**ABC transporter domain-containing protein (LOC100809491), Glycine max**

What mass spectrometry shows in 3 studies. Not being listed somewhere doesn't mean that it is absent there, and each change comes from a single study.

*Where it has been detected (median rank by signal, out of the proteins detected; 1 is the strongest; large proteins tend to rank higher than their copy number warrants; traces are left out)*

* root — #900 of 5500 (1 study)
* radicle — #1500 of 3100 (1 study)
* leaf — #4200 of 7200 (1 study)